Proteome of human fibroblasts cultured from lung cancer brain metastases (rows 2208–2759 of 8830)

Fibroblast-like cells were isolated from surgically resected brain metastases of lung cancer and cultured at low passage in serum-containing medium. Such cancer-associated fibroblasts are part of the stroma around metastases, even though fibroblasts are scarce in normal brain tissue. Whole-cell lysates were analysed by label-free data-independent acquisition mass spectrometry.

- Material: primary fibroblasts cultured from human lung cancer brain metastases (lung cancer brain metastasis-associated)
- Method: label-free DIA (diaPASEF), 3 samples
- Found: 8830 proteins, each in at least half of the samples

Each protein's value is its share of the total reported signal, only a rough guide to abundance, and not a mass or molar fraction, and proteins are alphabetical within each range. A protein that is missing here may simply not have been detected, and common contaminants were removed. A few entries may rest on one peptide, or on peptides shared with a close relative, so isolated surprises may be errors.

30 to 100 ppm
gene,protein_name
AAK1,AP2-associated protein kinase 1
ABCF2,ATP-binding cassette sub-family F member 2
ABCF3,ATP-binding cassette sub-family F member 3
ABRAXAS2,BRISC complex subunit Abraxas 2
ACACA,Acetyl-CoA carboxylase 1
ACACB,Acetyl-CoA carboxylase 2
ACIN1,Apoptotic chromatin condensation inducer in the nucleus
ACSF2,"Medium-chain acyl-CoA ligase ACSF2, mitochondrial"
ACSS3,"Acyl-CoA synthetase short-chain family member 3, mitochondrial"
ACTR1B,Beta-centractin
ADAM10,Disintegrin and metalloproteinase domain-containing protein 10
ADAM12,Disintegrin and metalloproteinase domain-containing protein 12
ADAR,Double-stranded RNA-specific adenosine deaminase
ADGRE5,Adhesion G protein-coupled receptor E5
ADO,2-aminoethanethiol dioxygenase
ADPRS,ADP-ribosylhydrolase ARH3
AFAP1,Actin filament-associated protein 1
AGL,Glycogen debranching enzyme
AGTRAP,Type-1 angiotensin II receptor-associated protein
AK4,"Adenylate kinase 4, mitochondrial"
AKAP9,A-kinase anchor protein 9
AKT1S1,Proline-rich AKT1 substrate 1
ALDH5A1,"Succinate-semialdehyde dehydrogenase, mitochondrial"
ALG3,"Dol-P-Man:Man(5)GlcNAc(2)-PP-Dol alpha-1,3-mannosyltransferase"
AMPH,Amphiphysin
ANKS1A,Ankyrin repeat and SAM domain-containing protein 1A
ANTXR1,Anthrax toxin receptor 1
AP1S1,AP-1 complex subunit sigma-1A
AP3S1,AP-3 complex subunit sigma-1
APBB2,Amyloid beta precursor protein binding family B member 2
APOBEC3C,DNA dC->dU-editing enzyme APOBEC-3C
APOO,MICOS complex subunit MIC26
APOOL,MICOS complex subunit MIC27
APPL2,DCC-interacting protein 13-beta
ARFGAP1,ADP-ribosylation factor GTPase-activating protein 1
ARHGAP5,Rho GTPase-activating protein 5
ARHGEF6,Rho guanine nucleotide exchange factor 6
ARMC1,Armadillo repeat-containing protein 1
ARMCX2,Armadillo repeat-containing X-linked protein 2
ARPC1A,Actin-related protein 2/3 complex subunit 1A
ATP11B,Phospholipid-transporting ATPase IF
ATP9A,Probable phospholipid-transporting ATPase IIA
ATXN2L,Ataxin-2-like protein
BABAM1,BRISC and BRCA1-A complex member 1
BCAP29,B-cell receptor-associated protein 29
BCAT1,"Branched-chain-amino-acid aminotransferase, cytosolic"
BCKDHB,"2-oxoisovalerate dehydrogenase subunit beta, mitochondrial"
BCLAF1,Bcl-2-associated transcription factor 1
BET1,BET1 homolog
BICC1,Protein bicaudal C homolog 1
BIN1,Myc box-dependent-interacting protein 1
BIRC6,Dual E2 ubiquitin-conjugating enzyme/E3 ubiquitin-protein ligase BIRC6
BLTP1,Bridge-like lipid transfer protein family member 1
BRCC3,Lys-63-specific deubiquitinase BRCC36
BRI3,Membrane protein BRI3
BTN3A3,Butyrophilin subfamily 3 member A3
CA12,Carbonic anhydrase 12
CAB39L,Calcium-binding protein 39-like
CAMK2G,Calcium/calmodulin-dependent protein kinase type II subunit gamma
CARM1,Histone-arginine methyltransferase CARM1
CCAR2,Cell cycle and apoptosis regulator protein 2
CCDC22,Coiled-coil domain-containing protein 22
CCDC25,Coiled-coil domain-containing protein 25
CD248,Endosialin
CD46,Membrane cofactor protein
CD55,Complement decay-accelerating factor
CD99L2,CD99 antigen-like protein 2
CDC5L,Cell division cycle 5-like protein
CDK4,Cyclin-dependent kinase 4
CDK5,Cyclin-dependent kinase 5
CDS2,Phosphatidate cytidylyltransferase 2
CERT1,Ceramide transfer protein
CES1,Liver carboxylesterase 1
CGNL1,Cingulin-like protein 1
CHD4,Chromodomain-helicase-DNA-binding protein 4
CHMP1A,Charged multivesicular body protein 1a
CHMP1B,Charged multivesicular body protein 1b
CHMP3,Charged multivesicular body protein 3
CHMP6,Charged multivesicular body protein 6
CHORDC1,Cysteine and histidine-rich domain-containing protein 1
CIAO1,Probable cytosolic iron-sulfur protein assembly protein CIAO1
CIAPIN1,Anamorsin
CISD1,CDGSH iron-sulfur domain-containing protein 1
CLCN7,H(+)/Cl(-) exchange transporter 7
CLINT1,Clathrin interactor 1
CLIP2,CAP-Gly domain-containing linker protein 2
CLN3,Battenin
CLPX,"ATP-dependent clpX-like chaperone, mitochondrial"
CLTCL1,Clathrin heavy chain 2
CMYA5,Cardiomyopathy-associated protein 5
CNOT1,CCR4-NOT transcription complex subunit 1
CNPY3,Protein canopy homolog 3
COBLL1,Cordon-bleu protein-like 1
COMMD8,COMM domain-containing protein 8
COMMD9,COMM domain-containing protein 9
COPZ2,Coatomer subunit zeta-2
COTL1,Coactosin-like protein
CPT2,"Carnitine O-palmitoyltransferase 2, mitochondrial"
CRYBG3,Very large A-kinase anchor protein
CSNK1A1,Casein kinase I isoform alpha
CSTF2T,Cleavage stimulation factor subunit 2 tau variant
CTIF,CBP80/20-dependent translation initiation factor
CTPS2,CTP synthase 2
CUL5,Cullin-5
CYB5R2,NADH-cytochrome b5 reductase 2
CYGB,Cytoglobin
CYRIA,CYFIP-related Rac1 interactor A
DAG1,Dystroglycan 1
DAP,Death-associated protein 1
DARS2,"Aspartate--tRNA ligase, mitochondrial"
DCAF8,DDB1- and CUL4-associated factor 8
DCTD,Deoxycytidylate deaminase
DCTN3,Dynactin subunit 3
DCTN6,Dynactin subunit 6
DDX21,Nucleolar RNA helicase 2
DDX41,Probable ATP-dependent RNA helicase DDX41
DDX46,Probable ATP-dependent RNA helicase DDX46
DDX54,ATP-dependent RNA helicase DDX54
DEK,Protein DEK
DHRS7B,Dehydrogenase/reductase SDR family member 7B
DHX36,ATP-dependent DNA/RNA helicase DHX36
DIP2A,Disco-interacting protein 2 homolog A
DIP2B,Disco-interacting protein 2 homolog B
DLG1,Disks large homolog 1
DLG4,Disks large homolog 4
DNAH7,Dynein axonemal heavy chain 7
DNAJA3,"DnaJ homolog subfamily A member 3, mitochondrial"
DNAJC6,Auxilin
DNAJC8,DnaJ homolog subfamily C member 8
DNASE2,Deoxyribonuclease-2-alpha
DOCK5,Dedicator of cytokinesis protein 5
DOHH,Deoxyhypusine hydroxylase
DOK1,Docking protein 1
DR1,Protein Dr1
DTD1,D-aminoacyl-tRNA deacylase 1
DYNLT1,Dynein light chain Tctex-type 1
DYNLT3,Dynein light chain Tctex-type 3
EARS2,"Nondiscriminating glutamyl-tRNA synthetase EARS2, mitochondrial"
ECI2,Enoyl-CoA delta isomerase 2
EDC3,Enhancer of mRNA-decapping protein 3
EDC4,Enhancer of mRNA-decapping protein 4
EEFSEC,Selenocysteine-specific elongation factor
EFHC1,EF-hand domain-containing protein 1
EIF2B1,Translation initiation factor eIF2B subunit alpha
EIF4G3,Eukaryotic translation initiation factor 4 gamma 3
ELFN1,Protein ELFN1
ELN,Elastin
ELOB,Elongin-B
EMC4,ER membrane protein complex subunit 4
EMP3,Epithelial membrane protein 3
ENDOG,"Endonuclease G, mitochondrial"
EPB41L3,Band 4.1-like protein 3
EPDR1,Mammalian ependymin-related protein 1
EPHA7,Ephrin type-A receptor 7
ERCC6L,DNA excision repair protein ERCC-6-like
ERG28,Ergosterol biosynthetic protein 28 homolog
ERLEC1,Endoplasmic reticulum lectin 1
ESRP2,Epithelial splicing regulatory protein 2
EVA1B,Protein eva-1 homolog B
EXOC3,Exocyst complex component 3
FADS2,Acyl-CoA 6-desaturase
FGF2,Fibroblast growth factor 2
FKBP15,FK506-binding protein 15
FKBP7,Peptidyl-prolyl cis-trans isomerase FKBP7
FOCAD,Focadhesin
FUCA2,Plasma alpha-L-fucosidase
FUS,RNA-binding protein FUS
FXR1,RNA-binding protein FXR1
GAK,Cyclin-G-associated kinase
GAPVD1,GTPase-activating protein and VPS9 domain-containing protein 1
GCK,Hexokinase-4
GET4,Golgi to ER traffic protein 4 homolog
GFM2,"Ribosome-releasing factor 2, mitochondrial"
GGCX,Vitamin K-dependent gamma-carboxylase
GGH,Gamma-glutamyl hydrolase
GHITM,Growth hormone-inducible transmembrane protein
GIPC1,PDZ domain-containing protein GIPC1
GLA,Alpha-galactosidase A
GLIPR2,Golgi-associated plant pathogenesis-related protein 1
GLMP,Glycosylated lysosomal membrane protein
GMPPB,Mannose-1-phosphate guanylyltransferase catalytic subunit beta
GNAI1,Guanine nucleotide-binding protein G(i) subunit alpha-1
GNPDA2,Glucosamine-6-phosphate deaminase 2
GNPNAT1,Glucosamine 6-phosphate N-acetyltransferase
GOLGA7,Golgin subfamily A member 7
GOSR2,Golgi SNAP receptor complex member 2
GPAA1,GPI-anchor transamidase component GPAA1
GPC6,Glypican-6
GRB2,Growth factor receptor-bound protein 2
GSK3B,Glycogen synthase kinase-3 beta
GTPBP1,GTP-binding protein 1
GUK1,Guanylate kinase
GYS2,"Glycogen [starch] synthase, liver"
H6PD,GDH/6PGL endoplasmic bifunctional protein
HBS1L,HBS1-like protein
HCCS,Holocytochrome c-type synthase
HDAC1,Histone deacetylase 1
HDAC2,Histone deacetylase 2
HDDC2,5'-deoxynucleotidase HDDC2
HDHD2,Haloacid dehalogenase-like hydrolase domain-containing protein 2
HGSNAT,Heparan-alpha-glucosaminide N-acetyltransferase
HIF1AN,Hypoxia-inducible factor 1-alpha inhibitor
HIGD1A,"HIG1 domain family member 1A, mitochondrial"
HINT1,Adenosine 5'-monophosphoramidase HINT1
HMGB3,High mobility group protein B3
HMOX2,Heme oxygenase 2
HNRNPLL,Heterogeneous nuclear ribonucleoprotein L-like
HOOK3,Protein Hook homolog 3
HSDL1,Inactive hydroxysteroid dehydrogenase-like protein 1
HSDL2,Hydroxysteroid dehydrogenase-like protein 2
HSPA12A,Heat shock 70 kDa protein 12A
HYCC1,Hyccin
IFI35,Interferon-induced 35 kDa protein
IFT27,Intraflagellar transport protein 27 homolog
INPP1,Inositol polyphosphate 1-phosphatase
IQCC,IQ domain-containing protein C
IQGAP3,Ras GTPase-activating-like protein IQGAP3
ITGB4,Integrin beta-4
ITM2C,Integral membrane protein 2C
ITSN1,Intersectin-1
JAK1,Tyrosine-protein kinase JAK1
KDSR,3-ketodihydrosphingosine reductase
KIF13B,Kinesin-like protein KIF13B
KLC2,Kinesin light chain 2
KLC4,Kinesin light chain 4
LAMA4,Laminin subunit alpha-4
LARP4B,La-related protein 4B
LCMT1,Leucine carboxyl methyltransferase 1
LDLRAP1,Low density lipoprotein receptor adapter protein 1
LGALS8,Galectin-8
LGMN,Legumain
LIN7A,Protein lin-7 homolog A
LRRC57,Leucine-rich repeat-containing protein 57
LRRFIP1,Leucine-rich repeat flightless-interacting protein 1
LRRFIP2,Leucine-rich repeat flightless-interacting protein 2
LRSAM1,E3 ubiquitin-protein ligase LRSAM1
LSM3,U6 snRNA-associated Sm-like protein LSm3
LSM7,U6 snRNA-associated Sm-like protein LSm7
LUC7L2,Putative RNA-binding protein Luc7-like 2
LZTFL1,Leucine zipper transcription factor-like protein 1
M6PR,Cation-dependent mannose-6-phosphate receptor
MAGOHB,Protein mago nashi homolog 2
MAP2K2,Dual specificity mitogen-activated protein kinase kinase 2
MAPK14,Mitogen-activated protein kinase 14
MCCC1,"Methylcrotonoyl-CoA carboxylase subunit alpha, mitochondrial"
MCM5,DNA replication licensing factor MCM5
MCOLN1,Mucolipin-1
ME2,"NAD-dependent malic enzyme, mitochondrial"
MECP2,Methyl-CpG-binding protein 2
MFN2,Mitofusin-2
MGAT1,"Alpha-1,3-mannosyl-glycoprotein 2-beta-N-acetylglucosaminyltransferase"
MGMT,Methylated-DNA--protein-cysteine methyltransferase
MICALL2,MICAL-like protein 2
MMS19,MMS19 nucleotide excision repair protein homolog
MON2,Protein MON2 homolog
MOSPD2,Motile sperm domain-containing protein 2
MOV10,Helicase MOV-10
MPHOSPH10,U3 small nucleolar ribonucleoprotein protein MPP10
MRE11,Double-strand break repair protein MRE11
MRPL15,Large ribosomal subunit protein uL15m
MRPL22,Large ribosomal subunit protein uL22m
MRPL28,Large ribosomal subunit protein bL28m
MRPL40,Large ribosomal subunit protein mL40
MRPS22,Small ribosomal subunit protein mS22
MRPS23,Small ribosomal subunit protein mS23
MRPS34,Small ribosomal subunit protein mS34
MRPS7,Small ribosomal subunit protein uS7m
MT-ND4,NADH-ubiquinone oxidoreductase chain 4
MTREX,Exosome RNA helicase MTR4
MTX1,Metaxin-1
MTX2,Metaxin-2
MVB12A,Multivesicular body subunit 12A
MXRA7,Matrix-remodeling-associated protein 7
MYH14,Myosin-14
MYO18A,Unconventional myosin-XVIIIa
MYO1E,Unconventional myosin-Ie
MYO1F,Unconventional myosin-If
MYO9B,Unconventional myosin-IXb
NAA10,N-alpha-acetyltransferase 10
NAA50,N-alpha-acetyltransferase 50
NADK2,"NAD kinase 2, mitochondrial"
NAGA,Alpha-N-acetylgalactosaminidase
NAXD,ATP-dependent (S)-NAD(P)H-hydrate dehydratase
NCALD,Neurocalcin-delta
NCOA7,Nuclear receptor coactivator 7
NDUFA3,NADH dehydrogenase [ubiquinone] 1 alpha subcomplex subunit 3
NDUFA6,NADH dehydrogenase [ubiquinone] 1 alpha subcomplex subunit 6
NDUFA7,NADH dehydrogenase [ubiquinone] 1 alpha subcomplex subunit 7
NDUFA8,NADH dehydrogenase [ubiquinone] 1 alpha subcomplex subunit 8
NDUFAF2,NADH dehydrogenase [ubiquinone] 1 alpha subcomplex assembly factor 2
NDUFB4,NADH dehydrogenase [ubiquinone] 1 beta subcomplex subunit 4
NDUFC2,NADH dehydrogenase [ubiquinone] 1 subunit C2
NDUFS7,"NADH dehydrogenase [ubiquinone] iron-sulfur protein 7, mitochondrial"
NEDD8,Ubiquitin-like protein NEDD8
NENF,Neudesin
NF2,Merlin
NHERF2,Na(+)/H(+) exchange regulatory cofactor NHE-RF2
NHP2,H/ACA ribonucleoprotein complex subunit 2
NIF3L1,NIF3-like protein 1
NIT1,Deaminated glutathione amidase
NMD3,60S ribosomal export protein NMD3
NOC3L,Nucleolar complex protein 3 homolog
NOL9,Polynucleotide 5'-hydroxyl-kinase NOL9
NOLC1,Nucleolar and coiled-body phosphoprotein 1
NPEPL1,Probable aminopeptidase NPEPL1
NPR2,Atrial natriuretic peptide receptor 2
NPR3,Atrial natriuretic peptide receptor 3
NRBP1,Nuclear receptor-binding protein
NRBP2,Nuclear receptor-binding protein 2
NRDC,Nardilysin
NSUN2,RNA cytosine C(5)-methyltransferase NSUN2
NT5C2,Cytosolic purine 5'-nucleotidase
NT5DC1,5'-nucleotidase domain-containing protein 1
NTN4,Netrin-4
NTPCR,Cancer-related nucleoside-triphosphatase
NUBP2,Cytosolic Fe-S cluster assembly factor NUBP2
NUCKS1,Nuclear ubiquitous casein and cyclin-dependent kinase substrate 1
NUDCD2,NudC domain-containing protein 2
NUMB,Protein numb homolog
NUP133,Nuclear pore complex protein Nup133
NUP160,Nuclear pore complex protein Nup160
NUP205,Nuclear pore complex protein Nup205
NUP214,Nuclear pore complex protein Nup214
NUP88,Nuclear pore complex protein Nup88
NUPR1,Nuclear protein 1
NXF1,Nuclear RNA export factor 1
OCIAD2,OCIA domain-containing protein 2
OCRL,Inositol polyphosphate 5-phosphatase OCRL
OGT,UDP-N-acetylglucosamine--peptide N-acetylglucosaminyltransferase 110 kDa subunit
OS9,Protein OS-9
OSBPL9,Oxysterol-binding protein-related protein 9
P2RX4,P2X purinoceptor 4
PACSIN2,Protein kinase C and casein kinase substrate in neurons protein 2
PACSIN3,Protein kinase C and casein kinase substrate in neurons protein 3
PAXX,Protein PAXX
PBDC1,Protein PBDC1
PCBD2,Pterin-4-alpha-carbinolamine dehydratase 2
PCBP3,Poly(rC)-binding protein 3
PCNP,PEST proteolytic signal-containing nuclear protein
PDCD10,Programmed cell death protein 10
PDE5A,"cGMP-specific 3',5'-cyclic phosphodiesterase"
PDPR,"Pyruvate dehydrogenase phosphatase regulatory subunit, mitochondrial"
PDS5B,Sister chromatid cohesion protein PDS5 homolog B
PDXDC1,Pyridoxal-dependent decarboxylase domain-containing protein 1
PELO,Protein pelota homolog
PFKFB2,"6-phosphofructo-2-kinase/fructose-2,6-bisphosphatase 2"
PGM5,Phosphoglucomutase-like protein 5
PHACTR2,Phosphatase and actin regulator 2
PHLDB2,Pleckstrin homology-like domain family B member 2
PIGT,GPI-anchor transamidase component PIGT
PIP5K1A,Phosphatidylinositol 4-phosphate 5-kinase type-1 alpha
PIR,Pirin
PITHD1,PITH domain-containing protein 1
PITPNA,Phosphatidylinositol transfer protein alpha isoform
PKD2,Polycystin-2
PLCB3,"1-phosphatidylinositol 4,5-bisphosphate phosphodiesterase beta-3"
PLCG1,"1-phosphatidylinositol 4,5-bisphosphate phosphodiesterase gamma-1"
PLEKHA5,Pleckstrin homology domain-containing family A member 5
PLXND1,Plexin-D1
PMM1,Phosphomannomutase 1
PMPCA,Mitochondrial-processing peptidase subunit alpha
PMVK,Phosphomevalonate kinase
PNPO,Pyridoxine-5'-phosphate oxidase
POFUT2,GDP-fucose protein O-fucosyltransferase 2
POLDIP2,Polymerase delta-interacting protein 2
POLR1C,DNA-directed RNA polymerases I and III subunit RPAC1
POLR2B,DNA-directed RNA polymerase II subunit RPB2
POLR2C,DNA-directed RNA polymerase II subunit RPB3
POMGNT2,"Protein O-linked-mannose beta-1,4-N-acetylglucosaminyltransferase 2"
POU2F3,"POU domain, class 2, transcription factor 3"
PPFIBP2,Liprin-beta-2
PPM1G,Protein phosphatase 1G
PPOX,Protoporphyrinogen oxidase
PPP1CC,Serine/threonine-protein phosphatase PP1-gamma catalytic subunit
PPP1R12C,Protein phosphatase 1 regulatory subunit 12C
PPP2R2A,Serine/threonine-protein phosphatase 2A 55 kDa regulatory subunit B alpha isoform
PPP2R5C,Serine/threonine-protein phosphatase 2A 56 kDa regulatory subunit gamma isoform
PPP5C,Serine/threonine-protein phosphatase 5
PPP6C,Serine/threonine-protein phosphatase 6 catalytic subunit
PREB,Guanine nucleotide-exchange factor SEC12
PRKAG1,5'-AMP-activated protein kinase subunit gamma-1
PRKAG2,5'-AMP-activated protein kinase subunit gamma-2
PRNP,Major prion protein
PRPF40A,Pre-mRNA-processing factor 40 homolog A
PRPSAP2,Phosphoribosyl pyrophosphate synthase-associated protein 2
PRRC1,Protein PRRC1
PRRC2A,Protein PRRC2A
PSMD10,26S proteasome non-ATPase regulatory subunit 10
PTCD3,Small ribosomal subunit protein mS39
PTDSS1,Phosphatidylserine synthase 1
PTGR2,Prostaglandin reductase 2
PTK2,Focal adhesion kinase 1
PTPRA,Receptor-type tyrosine-protein phosphatase alpha
PTPRM,Receptor-type tyrosine-protein phosphatase mu
PTRH2,"Peptidyl-tRNA hydrolase 2, mitochondrial"
PTRHD1,Putative peptidyl-tRNA hydrolase PTRHD1
PVR,Poliovirus receptor
PYCR2,Pyrroline-5-carboxylate reductase 2
QKI,KH domain-containing RNA-binding protein QKI
RAB31,Ras-related protein Rab-31
RAB3GAP1,Rab3 GTPase-activating protein catalytic subunit
RAB3GAP2,Rab3 GTPase-activating protein non-catalytic subunit
RAB3IL1,Guanine nucleotide exchange factor for Rab-3A
RABGAP1,Rab GTPase-activating protein 1
RABGGTB,Geranylgeranyl transferase type-2 subunit beta
RAD50,DNA repair protein RAD50
RALB,Ras-related protein Ral-B
RAP1A,Ras-related protein Rap-1A
RAP2A,Ras-related protein Rap-2a
RARS2,"Probable arginine--tRNA ligase, mitochondrial"
RB1CC1,RB1-inducible coiled-coil protein 1
RBFOX2,RNA binding protein fox-1 homolog 2
RBPMS,RNA-binding protein with multiple splicing
RCC1,Regulator of chromosome condensation
RELCH,RAB11-binding protein RELCH
RENBP,N-acylglucosamine 2-epimerase
REXO2,"Oligoribonuclease, mitochondrial"
RGPD8/RGPD5,RANBP2-like and GRIP domain-containing protein 8
RHOT2,Mitochondrial Rho GTPase 2
RIDA,2-iminobutanoate/2-iminopropanoate deaminase
RIMOC1,RAB7A-interacting MON1-CCZ1 complex subunit 1
RNF13,E3 ubiquitin-protein ligase RNF13
RPA1,Replication protein A 70 kDa DNA-binding subunit
RPL7L1,Ribosomal protein uL30-like
RRAGB,Ras-related GTP-binding protein B
RRP1,Ribosomal RNA processing protein 1 homolog A
RTCA,RNA 3'-terminal phosphate cyclase
SAFB,Scaffold attachment factor B1
SAMHD1,Deoxynucleoside triphosphate triphosphohydrolase SAMHD1
SARS2,"Serine--tRNA ligase, mitochondrial"
SCARB1,Scavenger receptor class B member 1
SCD,Stearoyl-CoA desaturase
SCRIB,Protein scribble homolog
SCYL1,N-terminal kinase-like protein
SEC24A,Protein transport protein Sec24A
SEC24B,Protein transport protein Sec24B
SEC62,Translocation protein SEC62
SEL1L,Protein sel-1 homolog 1
SENP3,Sentrin-specific protease 3
SEPTIN10,Septin-10
SEPTIN5,Septin-5
SERINC3,Serine incorporator 3
SGCB,Beta-sarcoglycan
SGCE,Epsilon-sarcoglycan
SGPL1,Sphingosine-1-phosphate lyase 1
SH3PXD2B,SH3 and PX domain-containing protein 2B
SHANK2,SH3 and multiple ankyrin repeat domains protein 2
SHC1,SHC-transforming protein 1
SIRT5,"NAD-dependent protein deacylase sirtuin-5, mitochondrial"
SLAIN2,SLAIN motif-containing protein 2
SLC25A20,Mitochondrial carnitine/acylcarnitine carrier protein
SLC25A22,Mitochondrial glutamate carrier 1
SLC27A4,Long-chain fatty acid transport protein 4
SLC29A1,Equilibrative nucleoside transporter 1
SLC2A1,"Solute carrier family 2, facilitated glucose transporter member 1"
SLC30A7,Zinc transporter 7
SLC33A1,Acetyl-coenzyme A transporter 1
SLC39A1,Zinc transporter ZIP1
SLIRP,"SRA stem-loop-interacting RNA-binding protein, mitochondrial"
SLK,STE20-like serine/threonine-protein kinase
SLTM,SAFB-like transcription modulator
SMC3,Structural maintenance of chromosomes protein 3
SMN1,Survival motor neuron protein
SNX13,Sorting nexin-13
SNX4,Sorting nexin-4
SON,Protein SON
SP100,Nuclear autoantigen Sp-100
SPECC1L,Cytospin-A
SPRYD4,SPRY domain-containing protein 4
SRP19,Signal recognition particle 19 kDa protein
SRR,Serine racemase
SRRM2,Serine/arginine repetitive matrix protein 2
SRSF4,Serine/arginine-rich splicing factor 4
SRSF5,Serine/arginine-rich splicing factor 5
STAM2,Signal transducing adapter molecule 2
STAMBP,STAM-binding protein
STEAP3,Metalloreductase STEAP3
STK3,Serine/threonine-protein kinase 3
STRN,Striatin
STRN3,Striatin-3
STS,Steryl-sulfatase
STX10,Syntaxin-10
STX5,Syntaxin-5
STX8,Syntaxin-8
SUN1,SUN domain-containing protein 1
SUN2,SUN domain-containing protein 2
SURF1,Surfeit locus protein 1
SYNJ2BP,Synaptojanin-2-binding protein
TBC1D17,TBC1 domain family member 17
TBCE,Tubulin-specific chaperone E
TBK1,Serine/threonine-protein kinase TBK1
TCEAL3,Transcription elongation factor A protein-like 3
TCF25,Ribosome quality control complex subunit TCF25
TEX10,Testis-expressed protein 10
TEX264,Testis-expressed protein 264
THBS2,Thrombospondin-2
THEM6,Protein THEM6
THOP1,Thimet oligopeptidase
THY1,Thy-1 membrane glycoprotein
TJP2,Tight junction protein 2
TK2,"Thymidine kinase 2, mitochondrial"
TM9SF4,Transmembrane 9 superfamily member 4
TMCO1,Calcium load-activated calcium channel
TMED1,Transmembrane emp24 domain-containing protein 1
TMEM104,Transmembrane protein 104
TMEM205,Transmembrane protein 205
TMEM214,Transmembrane protein 214
TMEM65,Transmembrane protein 65
TMT1A,Thiol S-methyltransferase TMT1A
TNFRSF11B,Tumor necrosis factor receptor superfamily member 11B
TOP2B,DNA topoisomerase 2-beta
TP53BP1,TP53-binding protein 1
TPBG,Trophoblast glycoprotein
TRA2B,Transformer-2 protein homolog beta
TRAPPC3,Trafficking protein particle complex subunit 3
TRAPPC4,Trafficking protein particle complex subunit 4
TRAPPC9,Trafficking protein particle complex subunit 9
TRIO,Triple functional domain protein
TRIP12,E3 ubiquitin-protein ligase TRIP12
TSC2,Tuberin
TSNAX,Translin-associated protein X
TTC1,Tetratricopeptide repeat protein 1
TTYH3,Protein tweety homolog 3
TUBG1,Tubulin gamma-1 chain
TXLNA,Alpha-taxilin
UBA3,NEDD8-activating enzyme E1 catalytic subunit
UBE2F,NEDD8-conjugating enzyme UBE2F
UBE2H,Ubiquitin-conjugating enzyme E2 H
UBE2V2,Ubiquitin-conjugating enzyme E2 variant 2
UBE3C,Ubiquitin-protein ligase E3C
UBQLN2,Ubiquilin-2
UBTD1,Ubiquitin domain-containing protein 1
UBTF,Nucleolar transcription factor 1
UBXN6,UBX domain-containing protein 6
UFC1,Ubiquitin-fold modifier-conjugating enzyme 1
VASN,Vasorin
VPS18,Vacuolar protein sorting-associated protein 18 homolog
VPS26B,Vacuolar protein sorting-associated protein 26B
VPS28,Vacuolar protein sorting-associated protein 28 homolog
VPS39,Vam6/Vps39-like protein
VPS41,Vacuolar protein sorting-associated protein 41 homolog
VPS4A,Vacuolar protein sorting-associated protein 4A
VWA5B2,von Willebrand factor A domain-containing protein 5B2
WASH3P/WASH2P,Putative WAS protein family homolog 3
WASL,Actin nucleation-promoting factor WASL
XPO7,Exportin-7
XRCC1,DNA repair protein XRCC1
YARS2,"Tyrosine--tRNA ligase, mitochondrial"
YLPM1,YLP motif-containing protein 1
ZC3H7B,Zinc finger CCCH domain-containing protein 7B
ZFR,Zinc finger RNA-binding protein
ZZEF1,Zinc finger ZZ-type and EF-hand domain-containing protein 1